## Polr3a – DNA-directed RNA polymerase subunit in Rattus norvegicus [E9PTB6]

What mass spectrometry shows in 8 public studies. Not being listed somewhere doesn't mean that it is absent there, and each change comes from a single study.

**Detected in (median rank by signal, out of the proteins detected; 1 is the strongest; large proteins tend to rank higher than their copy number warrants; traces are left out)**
heart primordium: no. 1800 of 7200 (1 study)
primitive heart tube: no. 2400 of 7100 (1 study)
hippocampus: no. 4100 of 8500 (2 studies, 3400 to 4800)
bone marrow mesenchymal stromal cells: no. 4300 of 7300 (1 study)
neurointermediate lobe of pituitary: no. 4400 of 7300 (2 studies, 4000 to 4700)
INS-1E cells: no. 5400 of 10000 (1 study)
cultured neuronal cells: no. 4400 of 6300 (1 study)